== Amino acids and biogenic amines in the gut of newly emerged Apis mellifera worker honeybees ==

Whole guts, with the honey crop removed, were dissected from honeybee workers on the day they emerged as adults, a stage when the gut holds few or no bacteria. Guts from several workers of the same hive were pooled, and 20 amino acids and several biogenic amines were quantified by targeted LC-MS/MS after phenyl isothiocyanate derivatization.

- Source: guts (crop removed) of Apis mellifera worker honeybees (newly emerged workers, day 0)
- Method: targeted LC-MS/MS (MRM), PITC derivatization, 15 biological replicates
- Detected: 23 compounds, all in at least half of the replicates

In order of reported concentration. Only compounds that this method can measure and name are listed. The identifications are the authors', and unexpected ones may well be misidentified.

- Glutamic acid
- Leucine
- Glycine
- Alanine
- Glutamine
- Lysine
- Tyrosine
- Arginine
- Serine
- Isoleucine
- Asparagine
- Valine
- Aspartic acid
- Threonine
- Phenylalanine
- GABA
- Tryptophan
- Histidine
- Methionine
- Kynurenine
- Ornithine
- Serotonin
- Tyramine

Glutamic acid is the largest share, followed by leucine, glycine, alanine and glutamine. The biogenic amines serotonin and tyramine are present only at trace levels compared with the amino acids.